== Escherichia coli Uncharacterized protein YodD (yodD) [P64519] ==

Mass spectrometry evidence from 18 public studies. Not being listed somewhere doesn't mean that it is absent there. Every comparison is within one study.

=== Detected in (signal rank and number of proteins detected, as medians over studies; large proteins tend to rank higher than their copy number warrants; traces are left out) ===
• cultured cells (Escherichia coli with Escherichia phage hildybeyeler); no. 850 of 2400 (1 study)
• cultured cells; no. 800 of 1900 (13 studies, middle half 580 to 1100)
• biofilm; no. 1100 of 1800 (1 study)

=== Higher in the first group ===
• Escherichia coli K-12 cells | editing-deficient IleRS vs wild-type IleRS, both with clpB deletion and valine added | 1.6× (n=4)
• Escherichia coli K-12 cells | editing-deficient IleRS vs wild-type IleRS, both with clpB deletion and norvaline added | 2.8× (n=4)
• Escherichia coli K-12 cells | valine added vs no addition, editing-deficient IleRS with clpB deletion | 1.8× (n=4)
• Escherichia coli K-12 cells | norvaline added vs no addition, editing-deficient IleRS with clpB deletion | 2.9× (n=4); this study has 2 more such comparisons
• uropathogenic Escherichia coli CFT073 cells grown in MOPS glucose minimal medium | fur deletion vs wild type, anaerobic growth | 1.7× (n=3)
• Escherichia coli BW25113 cells grown in Mueller Hinton broth, stationary phase | tolC ybjP double deletion vs wild type, stationary phase | 1.6× (n=3)
• engineered E. coli strain MX203 cultures | 0.05 mM IPTG vs no IPTG, phaB plasmid | 2.3× (n=3)

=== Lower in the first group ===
• Escherichia coli K-12 cells growing in LB | 90 min outgrowth vs stationary phase (0 min) | 3.1× (n=2)
• Escherichia coli K-12 MG1655 cells grown in Gutnick minimal medium and nitrogen-starved for 24 h | hfq deletion vs wild type | 3.7× (n=3)
• engineered formatotrophic Escherichia coli K4 strains carrying the mevalonate pathway plasmid | evolved K4Me2 vs K4e parental strain, during mevalonate production | quantified only in K4e parent (n=4)